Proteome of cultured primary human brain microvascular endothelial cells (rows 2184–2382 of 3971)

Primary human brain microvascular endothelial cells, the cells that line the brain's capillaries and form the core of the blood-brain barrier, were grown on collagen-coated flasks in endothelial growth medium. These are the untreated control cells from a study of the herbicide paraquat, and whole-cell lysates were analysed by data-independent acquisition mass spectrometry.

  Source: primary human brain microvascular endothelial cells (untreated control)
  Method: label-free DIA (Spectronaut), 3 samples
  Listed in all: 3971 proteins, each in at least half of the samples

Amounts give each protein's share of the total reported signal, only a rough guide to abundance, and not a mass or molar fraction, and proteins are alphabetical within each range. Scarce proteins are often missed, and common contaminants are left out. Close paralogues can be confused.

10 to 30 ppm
Angio-associated migratory cell protein (AAMP); ATP-binding cassette sub-family F member 1 (ABCF1); Actin-like protein 6A (ACTL6A); ADPRHL2; Adenylosuccinate lyase (ADSL); Type-1 angiotensin II receptor-associated protein (AGTRAP); Delta-1-pyrroline-5-carboxylate dehydrogenase, mitochondrial (ALDH4A1); AP-1 complex subunit sigma-1A (AP1S1); Amyloid beta precursor like protein 2 (APLP2); Arginine and glutamate-rich protein 1 (ARGLU1); E3 ubiquitin-protein ligase ARIH1 (ARIH1); Damage-control phosphatase ARMT1 (ARMT1).
Beta-arrestin-1 (ARRB1); Cysteine protease ATG4B (ATG4B); V-type proton ATPase subunit S1 (ATP6AP1); V-type proton ATPase subunit C 1 (ATP6V1C1); V-type proton ATPase subunit G 1 (ATP6V1G1); Bcl-2 homologous antagonist/killer (BAK1); Myc box-dependent-interacting protein 1 (BIN1); Transcription factor BTF3 homolog 4 (BTF3L4); Protein BUD31 homolog (BUD31); Ester hydrolase C11orf54 (C11orf54); Protein C10 (C12orf57); C20orf27.
C7orf50; Coiled-coil domain-containing protein 6 (CCDC6); CD2 antigen cytoplasmic tail-binding protein 2 (CD2BP2); Cyclin-dependent kinase 2 (CDK2); Cyclin-dependent kinase 4 (CDK4); Cyclin-dependent kinase 7 (CDK7); Calcium homeostasis endoplasmic reticulum protein (CHERP); CLIP-associating protein 2 (CLASP2); Mitochondrial disaggregase (CLPB); Carboxymethylenebutenolidase homolog (CMBL); COMM domain-containing protein 3 (COMMD3); COP9 signalosome complex subunit 2 (COPS2).
COP9 signalosome complex subunit 5 (COPS5); Cystatin-B (CSTB); Cleavage stimulation factor subunit 2 (CSTF2); CTTNBP2 N-terminal-like protein (CTTNBP2NL); Cullin-4A (CUL4A); Protein CutA (CUTA); CYR61; DDB1- and CUL4-associated factor 13 (DCAF13); ATP-dependent RNA helicase DDX18 (DDX18); ATP-dependent RNA helicase DDX24 (DDX24); Probable ATP-dependent RNA helicase DDX56 (DDX56); Derlin-2 (DERL2).
Protein dpy-30 homolog (DPY30); Enoyl-CoA delta isomerase 1, mitochondrial (ECI1); Eukaryotic translation initiation factor 1A, X-chromosomal (EIF1AX); Engulfment and cell motility protein 2 (ELMO2); ER membrane protein complex subunit 3 (EMC3); Protein enabled homolog (ENAH); 3'-5' exoribonuclease 1 (ERI1); Exosome complex component RRP42 (EXOSC7); FAST kinase domain-containing protein 2, mitochondrial (FASTKD2); Fibrillin-2 (FBN2); Pre-mRNA 3'-end-processing factor FIP1 (FIP1L1); Peptidyl-prolyl cis-trans isomerase FKBP11 (FKBP11).
Protein farnesyltransferase/geranylgeranyltransferase type-1 subunit alpha (FNTA); Follistatin-related protein 1 (FSTL1); FUN14 domain-containing protein 2 (FUNDC2); Gem-associated protein 4 (GEMIN4); Mannose-1-phosphate guanylyltransferase regulatory subunit alpha (GMPPA); Guanine nucleotide-binding protein G(i) subunit alpha-1 (GNAI1); Glucosamine 6-phosphate N-acetyltransferase (GNPNAT1); Golgin subfamily A member 4 (GOLGA4); Golgi integral membrane protein 4 (GOLIM4); G-patch domain and KOW motifs-containing protein (GPKOW); Heat shock 70 kDa protein 14 (HSPA14); Isopentenyl-diphosphate Delta-isomerase 1 (IDI1).
IKBKAP; Alpha-internexin (INA); Ubiquitin-like protein ISG15 (ISG15); Inositol 1,4,5-trisphosphate-gated calcium channel ITPR3 (ITPR3); Intersectin-1 (ITSN1); La-related protein 4 (LARP4); Galectin-9B (LGALS9B/LGALS9C); Protein LSM14 homolog A (LSM14A); Luc7-like protein 3 (LUC7L3); Acyl-protein thioesterase 2 (LYPLA2); Mitogen-activated protein kinase 14 (MAPK14); Midasin (MDN1).
Menin (MEN1); Alpha-1,3-mannosyl-glycoprotein 2-beta-N-acetylglucosaminyltransferase (MGAT1); Glutathione S-transferase 3, mitochondrial (MGST3); Transport and Golgi organization protein 1 homolog (MIA3); Mesoderm induction early response protein 1 (MIER1); U3 small nucleolar ribonucleoprotein protein MPP10 (MPHOSPH10); Large ribosomal subunit protein bL21m (MRPL21); Large ribosomal subunit protein bL27m (MRPL27); Large ribosomal subunit protein mL50 (MRPL50); Small ribosomal subunit protein mS22 (MRPS22); Small ribosomal subunit protein mS23 (MRPS23); Small ribosomal subunit protein mS27 (MRPS27).
Small ribosomal subunit protein uS9m (MRPS9); Methionine synthase (MTR); c-Myc-binding protein (MYCBP); Myeloid differentiation primary response protein MyD88 (MYD88); N-alpha-acetyltransferase 10 (NAA10); Alpha-N-acetylgalactosaminidase (NAGA); Nuclear cap-binding protein subunit 2 (NCBP2); SH2/SH3 adapter protein NCK1 (NCK1); NADH dehydrogenase [ubiquinone] 1 alpha subcomplex subunit 13 (NDUFA13); NADH dehydrogenase [ubiquinone] iron-sulfur protein 7, mitochondrial (NDUFS7); Nuclear factor 1 B-type (NFIB); NHL repeat-containing protein 2 (NHLRC2).
Nucleolar protein 16 (NOP16); Probable aminopeptidase NPEPL1 (NPEPL1); Neuronal cell adhesion molecule (NRCAM); Nurim (NRM); N-terminal Xaa-Pro-Lys N-methyltransferase 1 (NTMT1); Nuclear RNA export factor 1 (NXF1); Esterase OVCA2 (OVCA2); Mitochondrial inner membrane protein OXA1L (OXA1L); Endoplasmic reticulum protein SC65 (P3H4); Polyadenylate-binding protein 2 (PABPN1); Programmed cell death protein 6 (PDCD6); Pyridoxal-dependent decarboxylase domain-containing protein 1 (PDXDC1).
14 kDa phosphohistidine phosphatase (PHPT1); GPI-anchor transamidase (PIGK); Phosphoinositide 3-kinase regulatory subunit 4 (PIK3R4); Serine/threonine-protein kinase N2 (PKN2); Pleckstrin homology domain-containing family O member 2 (PLEKHO2); Proteolipid protein 2 (PLP2); Pyridoxine-5'-phosphate oxidase (PNPO); GDP-fucose protein O-fucosyltransferase 2 (POFUT2); Polymerase delta-interacting protein 2 (POLDIP2); DNA-directed RNA polymerase I subunit RPA2 (POLR1B); DNA-directed RNA polymerases I, II, and III subunit RPABC3 (POLR2H); Peptidyl-prolyl cis-trans isomerase D (PPID).
Protein phosphatase methylesterase 1 (PPME1); Neurabin-2 (PPP1R9B); cAMP-dependent protein kinase catalytic subunit alpha (PRKACA); U4/U6 small nuclear ribonucleoprotein Prp31 (PRPF31); Proteasome activator complex subunit 4 (PSME4); Rab11 family-interacting protein 5 (RAB11FIP5); Rab3 GTPase-activating protein catalytic subunit (RAB3GAP1); Ras GTPase-activating protein 3 (RASA3); RNA-binding protein 8A (RBM8A); Replication factor C subunit 2 (RFC2); Regulator of microtubule dynamics protein 3 (RMDN3); Replication protein A 32 kDa subunit (RPA2).
Ribonucleoside-diphosphate reductase subunit M2 B (RRM2B); RRP15-like protein (RRP15); Small COPII coat GTPase SAR1B (SAR1B); Saccharopine dehydrogenase-like oxidoreductase (SCCPDH); Protein SCO1 homolog, mitochondrial (SCO1); Protein transport protein Sec24B (SEC24B); Splicing factor 3B subunit 4 (SF3B4); Sedoheptulokinase (SHPK); Signal-induced proliferation-associated protein 1 (SIPA1); Solute carrier family 12 member 2 (SLC12A2); Solute carrier family 12 member 4 (SLC12A4); Mitochondrial glutamate carrier 1 (SLC25A22).
Adenosine 3'-phospho 5'-phosphosulfate transporter 1 (SLC35B2); Pre-mRNA-splicing factor SLU7 (SLU7); SWI/SNF complex subunit SMARCC1 (SMARCC1); SWI/SNF-related matrix-associated actin-dependent regulator of chromatin subfamily E member 1 (SMARCE1); Sorbin and SH3 domain-containing protein 2 (SORBS2); Sperm-associated antigen 7 (SPAG7); Protein Spindly (SPDL1); SLIT-ROBO Rho GTPase-activating protein 2 (SRGAP2); Syntaxin-8 (STX8); Formylglycine-generating enzyme (SUMF1); Surfeit locus protein 4 (SURF4); Synaptojanin-2 (SYNJ2).
TBC1 domain family member 4 (TBC1D4); TBC1 domain family member 9B (TBC1D9B); Very-long-chain enoyl-CoA reductase (TECR); Testis-expressed protein 10 (TEX10); Transcription factor A, mitochondrial (TFAM); Thymocyte nuclear protein 1 (THYN1); Mitochondrial import inner membrane translocase subunit Tim10 (TIMM10); Mitochondrial import inner membrane translocase subunit Tim8 A (TIMM8A); Transmembrane protein 115 (TMEM115); TMEM189; Tumor necrosis factor receptor superfamily member 10B (TNFRSF10B); TOM1-like protein 2 (TOM1L2).
TOR1AIP2; E3 ubiquitin-protein ligase TRIM22 (TRIM22); U5 small nuclear ribonucleoprotein TSSC4 (TSSC4); UDP-N-acetylhexosamine pyrophosphorylase-like protein 1 (UAP1L1); Ubiquitin-protein ligase E3C (UBE3C); Ubiquitin-like protein 4A (UBL4A); Ubiquitin-like protein 5 (UBL5); Ubiquilin-1 (UBQLN1); USMG5; Ubiquitin carboxyl-terminal hydrolase 39 (USP39); U3 small nucleolar RNA-associated protein 15 homolog (UTP15); Vacuolar protein sorting-associated protein 51 homolog (VPS51).
WD repeat-containing protein 26 (WDR26); WD repeat-containing protein 44 (WDR44); WD repeat-containing protein 5 (WDR5); Xaa-Pro aminopeptidase 3 (XPNPEP3); Zinc finger CCCH domain-containing protein 15 (ZC3H15); DBIRD complex subunit ZNF326 (ZNF326); Zinc finger Ran-binding domain-containing protein 2 (ZRANB2).